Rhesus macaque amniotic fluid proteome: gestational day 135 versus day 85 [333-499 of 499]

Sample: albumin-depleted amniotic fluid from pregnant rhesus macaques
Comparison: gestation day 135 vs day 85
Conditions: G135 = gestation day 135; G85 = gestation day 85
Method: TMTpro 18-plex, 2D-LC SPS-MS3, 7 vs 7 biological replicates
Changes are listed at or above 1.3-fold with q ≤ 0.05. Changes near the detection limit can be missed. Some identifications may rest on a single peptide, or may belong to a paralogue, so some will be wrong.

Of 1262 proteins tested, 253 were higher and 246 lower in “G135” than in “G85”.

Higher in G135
gene_name	protein_name	fold
OGN	Mimecan	1.7x
FKBP2	Peptidylprolyl isomerase	1.7x
SEMA7A	Semaphorin 7A	1.7x
MCAM	Melanoma cell adhesion molecule	1.7x
PROZ	Protein Z, vitamin K dependent plasma glycoprotein	1.7x
TBCA	Tubulin-specific chaperone A	1.7x
A0A5F8AN73	RRM domain-containing protein	1.7x
IL1RN	Interleukin-1	1.7x
A2ML1	Alpha-2-macroglobulin like 1	1.6x
SDF4	45 kDa calcium-binding protein	1.6x
DPEP2	Dipeptidase	1.6x
EEF1B2	Elongation factor 1-beta	1.6x
IGFBP4	Insulin-like growth factor-binding protein 4	1.6x
ADAMTS5	ADAM metallopeptidase with thrombospondin type 1 motif 5	1.6x
AOC1	Amine oxidase	1.6x
PPIA	Peptidyl-prolyl cis-trans isomerase A	1.6x
EPYC	Epiphycan	1.6x
INSL4	Insulin like 4	1.6x
THBS1	Thrombospondin 1	1.6x
CLTB	Clathrin light chain	1.6x
RNASE1	Ribonuclease pancreatic	1.6x
APP	Amyloid-beta A4 protein	1.6x
ST13	Hsc70-interacting protein	1.6x
PDLIM5	PDZ and LIM domain 5	1.6x
GMFB	Glia maturation factor	1.6x
NUCB1	Nucleobindin-1	1.6x
MIF	Macrophage migration inhibitory factor	1.6x
PAMR1	Peptidase domain containing associated with muscle reration 1	1.6x
DNAJC3	DnaJ heat shock protein family (Hsp40) member C3	1.6x
LOC106994543	SERPIN domain-containing protein	1.6x
LEPR	Leptin receptor	1.6x
FGG	Fibrinogen gamma chain	1.5x
ATP6AP1	ATPase H+ transporting accessory protein 1	1.5x
SERPINB13	Serpin family B member 13	1.5x
GDF7	Growth differentiation factor 7	1.5x
A0A5F8A2S3	Uncharacterized protein	1.5x
ABHD14B	Abhydrolase domain containing 14B	1.5x
THBS2	Thrombospondin 2	1.5x
FOLR1	Folate receptor alpha	1.5x
POSTN	Periostin	1.5x
PAM	Peptidyl-glycine alpha-amidating monooxygenase isoform a preproprotein	1.5x
PGD	6-phosphogluconate dehydrogenase, decarboxylating	1.5x
BLMH	Bleomycin hydrolase	1.5x
IGFBP6	Insulin like growth factor binding protein 6	1.5x
RNASET2	Ribonuclease T2	1.5x
AXL	Receptor protein-tyrosine kinase	1.5x
DBI	Diazepam binding inhibitor, acyl-CoA binding protein	1.5x
NIT2	Nitrilase family member 2	1.5x
CLEC3B	C-type lectin domain family 3 member B	1.5x
F2	Prothrombin	1.5x
MUC5B	Mucin 5B, oligomeric mucus/gel-forming	1.5x
ANG	Angiogenin	1.5x
PCOLCE2	Procollagen C-endopeptidase enhancer 2	1.5x
CANT1	Calcium activated nucleotidase 1	1.5x
TMSB10	Thymosin beta 10	1.5x
HTRA1	HtrA serine peptidase 1	1.5x
UBC	Uncharacterized protein	1.5x
CD44	CD44 antigen	1.5x
UMOD	Uromodulin	1.5x
NENF	Neudesin neurotrophic factor	1.5x
GSTM5	Glutathione transferase	1.4x
HEXA	Beta-hexosaminidase	1.4x
SFN	14-3-3 protein sigma	1.4x
TNFRSF21	TNF receptor superfamily member 21	1.4x
ATOX1	Antioxidant 1 copper chaperone	1.4x
CAPG	Macrophage-capping protein	1.4x
HSP90B1	Endoplasmin	1.4x
BLVRB	Biliverdin reductase B	1.4x
PGAM1	Phosphoglycerate mutase	1.4x
TPM3	Tropomyosin 3	1.4x
LOC694628	Annexin	1.4x
PGM2	Phosphoglucomutase-2	1.4x
HNRNPA1	Heterogeneous nuclear ribonucleoprotein A1	1.4x
SPINT1	Serine peptidase inhibitor, Kunitz type 1	1.4x
GALM	Aldose 1-epimerase	1.4x
PEBP1	Phosphatidylethanolamine-binding protein 1	1.4x
SH3BGRL	SH3 domain-binding glutamic acid-rich-like protein	1.4x
AKR1A1	Aldo-keto reductase family 1 member A1	1.4x
FUCA2	Alpha-L-fucosidase	1.4x
CPXM1	Carboxypeptidase X, M14 family member 1	1.4x
PXDN	Peroxidasin	1.4x
ADGRG1	Adhesion G-protein coupled receptor G1	1.3x
COL15A1	Collagen type XV alpha 1 chain	1.3x
EFNA1	Ephrin A1	1.3x
PARK7	Protein deglycase	1.3x
GDI1	Rab GDP dissociation inhibitor	1.3x
PRDX6	Peroxiredoxin-6	1.3x

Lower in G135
gene	description	fold
SERPINA1	Serpin family A member 1	1.6x
GNPDA1	Glucosamine-6-phosphate isomerase	1.6x
NECTIN2	Nectin cell adhesion molecule 2	1.6x
A1BG	Alpha-1-B glycoprotein	1.6x
RAP1B	RAP1B, member of RAS onco family	1.6x
CSF1R	Receptor protein-tyrosine kinase	1.6x
ENPEP	Aminopeptidase	1.5x
CD93	CD93 molecule	1.5x
GAS1	Growth arrest specific 1	1.5x
ITIH3	Inter-alpha-trypsin inhibitor heavy chain 3	1.5x
SERPINF1	Serpin family F member 1	1.5x
AGA	Aspartylglucosaminidase	1.5x
GSR	Glutathione reductase	1.5x
CD109	CD109 molecule	1.5x
AGT	Angiotensinogen	1.5x
ANXA5	Annexin	1.5x
F7DKI0	Ig-like domain-containing protein	1.5x
BTD	Biotinidase	1.5x
ANXA3	Annexin	1.5x
GPC4	Glypican-4	1.5x
ARF1	ADP ribosylation factor 1	1.5x
LAP3	Cytosol aminopeptidase	1.5x
ADAMTS4	A disintegrin and metalloproteinase with thrombospondin motifs 4 preproprotein	1.5x
APOE	Apolipoprotein E	1.5x
FAT4	FAT atypical cadherin 4	1.5x
TTN	Uncharacterized protein	1.5x
MATN2	Matrilin 2	1.5x
SPTBN1	Spectrin beta chain	1.5x
H9H523	Ig-like domain-containing protein	1.5x
RHOA	Ras homolog family member A	1.5x
ENG	Endoglin	1.5x
CDH13	Cadherin-13	1.5x
SERPINC1	Antithrombin-III	1.5x
RAB1A	RAB1A, member RAS onco family	1.5x
IGFALS	Insulin like growth factor binding protein acid labile subunit	1.5x
EFNB1	Ephrin-B1	1.5x
VAT1	Vesicle amine transport 1	1.5x
COL12A1	Collagen type XII alpha 1 chain	1.5x
RCN1	Reticulocalbin 1	1.5x
CDH5	Cadherin-5	1.4x
COL6A3	Collagen type VI alpha 3 chain	1.4x
PLAUR	Plasminogen activator, urokinase receptor	1.4x
TNXB	Tenascin XB	1.4x
CD46	Membrane cofactor protein	1.4x
GAS6	Growth arrest specific 6	1.4x
SERPINI1	Neuroserpin	1.4x
TCP1	T-complex protein 1 subunit alpha	1.4x
PDCD6IP	Programmed cell death 6 interacting protein	1.4x
COL11A1	Collagen alpha-1(XI) chain isoform A preproprotein	1.4x
F13B	Coagulation factor XIII B chain	1.4x
ADAM12	ADAM metallopeptidase domain 12	1.4x
F6QQP0	Ig-like domain-containing protein	1.4x
FREM2	FRAS1 related extracellular matrix 2	1.4x
EPHB4	Receptor protein-tyrosine kinase	1.4x
TWSG1	Twisted gastrulation BMP signaling modulator 1	1.4x
FGFR1	Fibroblast growth factor receptor	1.4x
GPLD1	Phosphatidylinositol-glycan-specific phospholipase D	1.4x
PLG	Plasminogen	1.4x
ISLR	Immunoglobulin superfamily containing leucine rich repeat	1.4x
COL18A1	Collagen type XVIII alpha 1 chain	1.4x
GSN	Gelsolin	1.4x
CDC42	Cell division control protein 42 homolog	1.4x
TUBB	Tubulin beta chain	1.4x
NGFR	Nerve growth factor receptor	1.4x
SHBG	Sex hormone binding globulin	1.4x
MYL9	Myosin light chain 9	1.4x
EPHB3	Receptor protein-tyrosine kinase	1.4x
SPARC	SPARC	1.4x
EPHB2	Receptor protein-tyrosine kinase	1.4x
TTR	Transthyretin	1.4x
RAB14	Ras-related protein Rab-14	1.3x
MAN2B2	Alpha-mannosidase	1.3x
LDHB	L-lactate dehydrogenase	1.3x
COL6A2	Collagen type VI alpha 2 chain	1.3x
CDH6	Cadherin 6	1.3x
KLKB1	Kallikrein B1	1.3x
B3GNT2	Hexosyltransferase	1.3x
FOLR2	Folate receptor beta	1.3x
NRP1	Neuropilin	1.3x
SERPINA4	Serpin family A member 4	1.3x